**Drosophila melanogaster UQCR-Q (Cytochrome b-c1 complex subunit 8)**

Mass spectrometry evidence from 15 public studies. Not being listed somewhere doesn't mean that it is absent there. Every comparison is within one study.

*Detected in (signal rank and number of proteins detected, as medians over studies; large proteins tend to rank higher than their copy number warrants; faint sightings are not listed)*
• head: rank 140 of 5300 (3 studies, 55 to 500)
• flight muscle: rank 95 of 2200 (1 study)
• prepupa: rank 460 of 6900 (1 study)
• larva: rank 490 of 5100 (2 studies, 350 to 630)
• testis: rank 880 of 5700 (1 study)
• midgut: rank 740 of 1900 (2 studies, 550 to 920)

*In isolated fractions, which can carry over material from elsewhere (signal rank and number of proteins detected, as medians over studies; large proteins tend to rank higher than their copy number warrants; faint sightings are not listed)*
• L2-4 cells, final pellet: rank 250 of 3300 (1 study)
• Kc167 cells, nucleus: rank 520 of 3600 (1 study)
• L2-4 cells, membranes: rank 560 of 3900 (1 study)
• S2 cells, lipid droplets: rank 960 of 4100 (1 study)
• embryo, nucleus: rank 990 of 3600 (1 study)

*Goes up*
• P. entomophila infection (16 h) vs uninfected, in dissected guts of adult female Drosophila melanogaster: 1.6× (n=5)

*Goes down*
• salm knockdown vs wild type, in indirect flight muscles of adult Drosophila melanogaster: 4.3× (n=2)

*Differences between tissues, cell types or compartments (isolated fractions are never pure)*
• jump muscle vs flight muscle, in Drosophila melanogaster: 22× lower (n=2)